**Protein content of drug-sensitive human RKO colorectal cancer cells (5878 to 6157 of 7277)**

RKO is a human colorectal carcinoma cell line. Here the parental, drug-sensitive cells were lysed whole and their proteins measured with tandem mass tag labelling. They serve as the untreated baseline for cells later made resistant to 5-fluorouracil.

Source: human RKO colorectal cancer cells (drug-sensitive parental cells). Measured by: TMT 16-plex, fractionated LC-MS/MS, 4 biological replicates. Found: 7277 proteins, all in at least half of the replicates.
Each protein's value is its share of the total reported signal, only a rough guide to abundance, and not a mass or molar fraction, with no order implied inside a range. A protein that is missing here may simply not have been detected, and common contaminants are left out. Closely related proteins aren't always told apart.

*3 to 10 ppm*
symbol,accession,description
ANK2,Q01484,Ankyrin-2
ANKRD50,Q9ULJ7,Ankyrin repeat domain-containing protein 50
ARHGAP10,A1A4S6,Rho GTPase-activating protein 10
ARHGEF11,O15085,Rho guanine nucleotide exchange factor 11
ARMC5,Q96C12,Armadillo repeat-containing protein 5
B3GALT6,Q96L58,"Beta-1,3-galactosyltransferase 6"
BCAR3,O75815,Breast cancer anti-estrogen resistance protein 3
BIN3,Q9NQY0,Bridging integrator 3
CAPRIN2,Q6IMN6,Caprin-2
CBX7,O95931,Chromobox protein homolog 7
CCDC18,Q5T9S5,Coiled-coil domain-containing protein 18
CCDC82,Q8N4S0,Coiled-coil domain-containing protein 82
CDKN2B,P42772,Cyclin-dependent kinase 4 inhibitor B
CDR2L,Q86X02,Cerebellar degeneration-related protein 2-like
CHKA,P35790,Choline kinase alpha
CRYM,Q14894,Ketimine reductase mu-crystallin
CYP20A1,Q6UW02,Cytochrome P450 20A1
DIP2A,Q14689,Disco-interacting protein 2 homolog A
DMXL1,Q9Y485,DmX-like protein 1
DMXL2,Q8TDJ6,DmX-like protein 2
DNAJC14,Q6Y2X3,DnaJ homolog subfamily C member 14
DPM3,Q9P2X0,Dolichol-phosphate mannosyltransferase subunit 3
DUS1L,Q6P1R4,tRNA-dihydrouridine(16/17) synthase [NAD(P)(+)]-like
DYRK1A,Q13627,Dual specificity tyrosine-phosphorylation-regulated kinase 1A
FHIP1B,Q8N612,FHF complex subunit HOOK-interacting protein 1B
GATD1,Q8NB37,Glutamine amidotransferase-like class 1 domain-containing protein 1
GDAP2,Q9NXN4,Ganglioside-induced differentiation-associated protein 2
GRK6,P43250,G protein-coupled receptor kinase 6
ICAM2,P13598,Intercellular adhesion molecule 2
ING4,Q9UNL4,Inhibitor of growth protein 4
IQSEC1,Q6DN90,IQ motif and SEC7 domain-containing protein 1
KIFC3,Q9BVG8,Kinesin-like protein KIFC3
MAP2,P11137,Microtubule-associated protein 2
MARF1,Q9Y4F3,Meiosis regulator and mRNA stability factor 1
MCEE,Q96PE7,"Methylmalonyl-CoA epimerase, mitochondrial"
MOB2,Q70IA6,MOB kinase activator 2
MRM1,Q6IN84,"rRNA methyltransferase 1, mitochondrial"
MRPL48,Q96GC5,Large ribosomal subunit protein mL48
MTBP,Q96DY7,Mdm2-binding protein
NEK1,Q96PY6,Serine/threonine-protein kinase Nek1
NKTR,P30414,NK-tumor recognition protein
NPAT,Q14207,Protein NPAT
NPM2,Q86SE8,Nucleoplasmin-2
NSMCE4A,Q9NXX6,Non-structural maintenance of chromosomes element 4 homolog A
NTAN1,Q96AB6,Protein N-terminal asparagine amidohydrolase
PCDHB8,Q9UN66,Protocadherin beta-8
PEX6,Q13608,Peroxisomal ATPase PEX6
PIGQ,Q9BRB3,Phosphatidylinositol N-acetylglucosaminyltransferase subunit Q
POLG2,Q9UHN1,DNA polymerase subunit gamma-2
POSTN,Q15063,Periostin
PRKCA,P17252,Protein kinase C alpha type
PUS10,Q3MIT2,tRNA pseudouridine synthase Pus10
RAB11FIP2,Q7L804,Rab11 family-interacting protein 2
RELL1,Q8IUW5,RELT-like protein 1
RFX7,Q2KHR2,DNA-binding protein RFX7
RLIG1,Q8N999,RNA ligase 1
RLIM,Q9NVW2,E3 ubiquitin-protein ligase RLIM
SAMD4B,Q5PRF9,Protein Smaug homolog 2
SAMTOR,Q1RMZ1,S-adenosylmethionine sensor upstream of mTORC1
SEMA4C,Q9C0C4,Semaphorin-4C
SFXN4,Q6P4A7,Sideroflexin-4
SLC7A6,Q92536,Y+L amino acid transporter 2
SMARCD3,Q6STE5,SWI/SNF-related matrix-associated actin-dependent regulator of chromatin subfamily D member 3
SMIM12,Q96EX1,Small integral membrane protein 12
SMYD2,Q9NRG4,N-lysine methyltransferase SMYD2
TAPT1,Q6NXT6,Transmembrane anterior posterior transformation protein 1 homolog
TNK2,Q07912,Activated CDC42 kinase 1
TOR3A,Q9H497,Torsin-3A
UBE2E3,Q969T4,Ubiquitin-conjugating enzyme E2 E3
VPS13B,Q7Z7G8,Intermembrane lipid transfer protein VPS13B
VPS13D,Q5THJ4,Intermembrane lipid transfer protein VPS13D
ZBTB17,Q13105,Zinc finger and BTB domain-containing protein 17
ZCRB1,Q8TBF4,Zinc finger CCHC-type and RNA-binding motif-containing protein 1

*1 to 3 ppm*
symbol,accession,protein
AAGAB,Q6PD74,Alpha- and gamma-adaptin-binding protein p34
ABL2,P42684,Tyrosine-protein kinase ABL2
ABTB2,Q8N961,Ankyrin repeat and BTB/POZ domain-containing protein 2
ACYP2,P14621,Acylphosphatase-2
ADAM9,Q13443,Disintegrin and metalloproteinase domain-containing protein 9
ADPRH,P54922,ADP-ribosylhydrolase ARH1
AFG1L,Q8WV93,AFG1-like ATPase
ALG6,Q9Y672,"Dolichyl pyrophosphate Man9GlcNAc2 alpha-1,3-glucosyltransferase"
ALS2,Q96Q42,Alsin
ALS2CL,Q60I27,ALS2 C-terminal-like protein
ARAF,P10398,Serine/threonine-protein kinase A-Raf
ARL6IP6,Q8N6S5,ADP-ribosylation factor-like protein 6-interacting protein 6
ARPP19,P56211,cAMP-regulated phosphoprotein 19
ARV1,Q9H2C2,Protein ARV1
ASAP3,Q8TDY4,"Arf-GAP with SH3 domain, ANK repeat and PH domain-containing protein 3"
ASXL2,Q76L83,Putative Polycomb group protein ASXL2
ATG5,Q9H1Y0,Autophagy protein 5
ATG9A,Q7Z3C6,Autophagy-related protein 9A
ATXN3,P54252,Ataxin-3
B3GALNT2,Q8NCR0,"UDP-GalNAc:beta-1,3-N-acetylgalactosaminyltransferase 2"
BBS2,Q9BXC9,BBSome complex member BBS2
BHLHA15,Q7RTS1,Class A basic helix-loop-helix protein 15
BORCS7,Q96B45,BLOC-1-related complex subunit 7
CADM1,Q9BY67,Cell adhesion molecule 1
CBLL1,Q75N03,E3 ubiquitin-protein ligase Hakai
CCDC144CP,Q8IYA2,Putative coiled-coil domain-containing protein 144C
CCNDBP1,O95273,Cyclin-D1-binding protein 1
CEP44,Q9C0F1,Centrosomal protein of 44 kDa
CETN3,O15182,Centrin-3
CHCHD7,Q9BUK0,Coiled-coil-helix-coiled-coil-helix domain-containing protein 7
CMTM3,Q96MX0,CKLF-like MARVEL transmembrane domain-containing protein 3
CMTM4,Q8IZR5,CKLF-like MARVEL transmembrane domain-containing protein 4
CNEP1R1,Q8N9A8,Nuclear envelope phosphatase-regulatory subunit 1
CNNM4,Q6P4Q7,Metal transporter CNNM4
CNOT6L,Q96LI5,CCR4-NOT transcription complex subunit 6-like
COMMD4,Q9H0A8,COMM domain-containing protein 4
CRELD2,Q6UXH1,Protein disulfide isomerase CRELD2
CTBS,Q01459,Di-N-acetylchitobiase
CTIF,O43310,CBP80/20-dependent translation initiation factor
CYB5A,P00167,Cytochrome b5
CYSRT1,A8MQ03,Cysteine-rich tail protein 1
DAP,P51397,Death-associated protein 1
DGAT1,O75907,Diacylglycerol O-acyltransferase 1
DHX40,Q8IX18,Probable ATP-dependent RNA helicase DHX40
DMWD,Q09019,Dystrophia myotonica WD repeat-containing protein
DOCK5,Q9H7D0,Dedicator of cytokinesis protein 5
DUSP5,Q16690,Dual specificity protein phosphatase 5
E2F5,Q15329,Transcription factor E2F5
EIF4EBP2,Q13542,Eukaryotic translation initiation factor 4E-binding protein 2
EIF5A2,Q9GZV4,Eukaryotic translation initiation factor 5A-2
EPS8L2,Q9H6S3,Epidermal growth factor receptor kinase substrate 8-like protein 2
ERICH1,Q86X53,Glutamate-rich protein 1
FADS3,Q9Y5Q0,Fatty acid desaturase 3
FAM111A,Q96PZ2,Serine protease FAM111A
FAM185A,Q8N0U4,Protein FAM185A
FAM241A,Q8N8J7,Uncharacterized protein FAM241A
FAM83F,Q8NEG4,Protein FAM83F
FBXW11,Q9UKB1,F-box/WD repeat-containing protein 11
FBXW5,Q969U6,F-box/WD repeat-containing protein 5
FHIT,P49789,Bis(5'-adenosyl)-triphosphatase
FIG4,Q92562,Polyphosphoinositide phosphatase
FILIP1L,Q4L180,Filamin A-interacting protein 1-like
GALNT11,Q8NCW6,Polypeptide N-acetylgalactosaminyltransferase 11
GAN,Q9H2C0,Gigaxonin
GAP43,P17677,Neuromodulin
GCHFR,P30047,GTP cyclohydrolase 1 feedback regulatory protein
GMNN,O75496,Geminin
GPR108,Q9NPR9,Protein GPR108
GPR180,Q86V85,Integral membrane protein GPR180
GSTZ1,O43708,Maleylacetoacetate isomerase
HOOK1,Q9UJC3,Protein Hook homolog 1
HSF2,Q03933,Heat shock factor protein 2
IGFBP6,P24592,Insulin-like growth factor-binding protein 6
ING2,Q9H160,Inhibitor of growth protein 2
INSR,P06213,Insulin receptor
ITPR1,Q14643,"Inositol 1,4,5-trisphosphate-gated calcium channel ITPR1"
JADE3,Q92613,Protein Jade-3
KCNK6,Q9Y257,Potassium channel subfamily K member 6
KLHL22,Q53GT1,Kelch-like protein 22
LARP1B,Q659C4,La-related protein 1B
LRIG1,Q96JA1,Leucine-rich repeats and immunoglobulin-like domains protein 1
LRRC58,Q96CX6,Leucine-rich repeat-containing protein 58
LTBR,P36941,Tumor necrosis factor receptor superfamily member 3
LYSMD3,Q7Z3D4,LysM and putative peptidoglycan-binding domain-containing protein 3
MAP3K3,Q99759,Mitogen-activated protein kinase kinase kinase 3
MBNL2,Q5VZF2,Muscleblind-like protein 2
MCRS1,Q96EZ8,Microspherule protein 1
MCTP1,Q6DN14,Multiple C2 and transmembrane domain-containing protein 1
MELTF,P08582,Melanotransferrin
MEN1,O00255,Menin
METTL21A,Q8WXB1,Protein N-lysine methyltransferase METTL21A
MFGE8,Q08431,Lactadherin
MICB,Q29980,MHC class I polypeptide-related sequence B
MLST8,Q9BVC4,Target of rapamycin complex subunit LST8
MON1A,Q86VX9,Vacuolar fusion protein MON1 homolog A
MRTFB,Q9ULH7,Myocardin-related transcription factor B
MT1H,P80294,Metallothionein-1H
MTARC1,Q5VT66,Mitochondrial amidoxime-reducing component 1
MTFR1,Q15390,Mitochondrial fission regulator 1
MTMR14,Q8NCE2,"Phosphatidylinositol-3,5-bisphosphate 3-phosphatase MTMR14"
MYH15,Q9Y2K3,Myosin-15
NCBP2AS2,Q69YL0,Protein NCBP2AS2
NCOA1,Q15788,Nuclear receptor coactivator 1
NDST1,P52848,Bifunctional heparan sulfate N-deacetylase/N-sulfotransferase 1
NEK3,P51956,Serine/threonine-protein kinase Nek3
NET1,Q7Z628,Neuroepithelial cell-transforming gene 1 protein
NFATC2IP,Q8NCF5,NFATC2-interacting protein
NFATC3,Q12968,"Nuclear factor of activated T-cells, cytoplasmic 3"
NHLRC3,Q5JS37,NHL repeat-containing protein 3
NPRL2,Q8WTW4,GATOR1 complex protein NPRL2
NPRL3,Q12980,GATOR1 complex protein NPRL3
NSUN5P2,Q63ZY6,Putative methyltransferase NSUN5C
NUDT18,Q6ZVK8,8-oxo-dGDP phosphatase NUDT18
NUDT6,P53370,Nucleoside diphosphate-linked moiety X motif 6
OAF,Q86UD1,Out at first protein homolog
OBSL1,O75147,Obscurin-like protein 1
OFD1,O75665,Centriole and centriolar satellite protein OFD1
OGFOD3,Q6PK18,2-oxoglutarate and iron-dependent oxygenase domain-containing protein 3
OSBP2,Q969R2,Oxysterol-binding protein 2
OSBPL5,Q9H0X9,Oxysterol-binding protein-related protein 5
PARD6A,Q9NPB6,Partitioning defective 6 homolog alpha
PHC3,Q8NDX5,Polyhomeotic-like protein 3
PHETA1,Q8N4B1,Sesquipedalian-1
PHF21A,Q96BD5,PHD finger protein 21A
PHLDA3,Q9Y5J5,Pleckstrin homology-like domain family A member 3
PIK3CB,P42338,"Phosphatidylinositol 4,5-bisphosphate 3-kinase catalytic subunit beta isoform"
PIMREG,Q9BSJ6,Protein PIMREG
PLD2,O14939,Phospholipase D2
POLR1G,O15446,DNA-directed RNA polymerase I subunit RPA34
POM121C,A8CG34,Nuclear envelope pore membrane protein POM 121C
POMGNT2,Q8NAT1,"Protein O-linked-mannose beta-1,4-N-acetylglucosaminyltransferase 2"
PPIP5K1,Q6PFW1,Inositol hexakisphosphate and diphosphoinositol-pentakisphosphate kinase 1
PPP1R3D,O95685,Protein phosphatase 1 regulatory subunit 3D
PPP4R4,Q6NUP7,Serine/threonine-protein phosphatase 4 regulatory subunit 4
PRPF38A,Q8NAV1,Pre-mRNA-splicing factor 38A
PTPRK,Q15262,Receptor-type tyrosine-protein phosphatase kappa
PWWP3A,Q2TAK8,PWWP domain-containing DNA repair factor 3A
PXK,Q7Z7A4,PX domain-containing protein kinase-like protein
RAB11A,P62491,Ras-related protein Rab-11A
RAB3IL1,Q8TBN0,Guanine nucleotide exchange factor for Rab-3A
RABGGTB,P53611,Geranylgeranyl transferase type-2 subunit beta
RALGAPA2,Q2PPJ7,Ral GTPase-activating protein subunit alpha-2
RASSF8,Q8NHQ8,Ras association domain-containing protein 8
RBL1,P28749,Retinoblastoma-like protein 1
REL,Q04864,Proto-oncogene c-Rel
RGS4,P49798,Regulator of G-protein signaling 4
RHPN2,Q8IUC4,Rhophilin-2
RIMOC1,A6NDU8,RAB7A-interacting MON1-CCZ1 complex subunit 1
RMND5A,Q9H871,E3 ubiquitin-protein transferase RMND5A
RNF141,Q8WVD5,RING finger protein 141
RNF149,Q8NC42,E3 ubiquitin-protein ligase RNF149
SARG,Q9BW04,Specifically androgen-regulated gene protein
SASH1,O94885,SAM and SH3 domain-containing protein 1
SC5D,O75845,Lathosterol oxidase
SEC22A,Q96IW7,Vesicle-trafficking protein SEC22a
SELENOF,O60613,Selenoprotein F
SEPTIN14,Q6ZU15,Septin-14
SEZ6L2,Q6UXD5,Seizure 6-like protein 2
SFXN2,Q96NB2,Sideroflexin-2
SIMC1,Q8NDZ2,SUMO-interacting motif-containing protein 1
SLC38A10,Q9HBR0,Solute carrier family 38 member 10
SLC6A8,P48029,Sodium- and chloride-dependent creatine transporter 1
SMPDL3B,Q92485,Acid sphingomyelinase-like phosphodiesterase 3b
SPC25,Q9HBM1,Kinetochore protein Spc25
SPG11,Q96JI7,Spatacsin
SPIDR,Q14159,DNA repair-scaffolding protein
SPRYD3,Q8NCJ5,SPRY domain-containing protein 3
SPTA1,P02549,"Spectrin alpha chain, erythrocytic 1"
STAT5B,P51692,Signal transducer and activator of transcription 5B
STXBP6,Q8NFX7,Syntaxin-binding protein 6
SUV39H1,O43463,Histone-lysine N-methyltransferase SUV39H1
TADA2B,Q86TJ2,Transcriptional adapter 2-beta
TAF1D,Q9H5J8,TATA box-binding protein-associated factor RNA polymerase I subunit D
TBC1D31,Q96DN5,TBC1 domain family member 31
TBL1X,O60907,F-box-like/WD repeat-containing protein TBL1X
TCEAL1,Q15170,Transcription elongation factor A protein-like 1
TENT2,Q6PIY7,Poly(A) RNA polymerase GLD2
TFPI,P10646,Tissue factor pathway inhibitor
TM7SF3,Q9NS93,Transmembrane 7 superfamily member 3
TMEM106B,Q9NUM4,Transmembrane protein 106B
TMEM115,Q12893,Transmembrane protein 115
TMEM132A,Q24JP5,Transmembrane protein 132A
TMEM63B,Q5T3F8,Mechanosensitive cation channel TMEM63B
TMOD2,Q9NZR1,Tropomodulin-2
TNFRSF10B,O14763,Tumor necrosis factor receptor superfamily member 10B
TPBG,Q13641,Trophoblast glycoprotein
TPM1,P09493,Tropomyosin alpha-1 chain
TRADD,Q15628,Tumor necrosis factor receptor type 1-associated DEATH domain protein
TRAFD1,O14545,TRAF-type zinc finger domain-containing protein 1
TRIM22,Q8IYM9,E3 ubiquitin-protein ligase TRIM22
TRIM4,Q9C037,E3 ubiquitin-protein ligase TRIM4
TUFT1,Q9NNX1,Tuftelin
UHRF2,Q96PU4,E3 ubiquitin-protein ligase UHRF2
VAMP2,P63027,Vesicle-associated membrane protein 2
VRK3,Q8IV63,Serine/threonine-protein kinase VRK3
XPR1,Q9UBH6,Solute carrier family 53 member 1
YIF1A,O95070,Protein YIF1A
ZFP64,Q9NTW7,Zinc finger protein 64
ZMIZ2,Q8NF64,Zinc finger MIZ domain-containing protein 2
ZNF114,Q8NC26,Zinc finger protein 114
ZNF286B,P0CG31,Putative zinc finger protein 286B
ZNF324,O75467,Zinc finger protein 324A
ZNF629,Q9UEG4,Zinc finger protein 629
ZNF770,Q6IQ21,Zinc finger protein 770
ZRSR2P1,Q15695,U2 small nuclear ribonucleoprotein auxiliary factor 35 kDa subunit-related protein 1
ZSWIM8,A7E2V4,Zinc finger SWIM domain-containing protein 8
ZWILCH,Q9H900,Protein zwilch homolog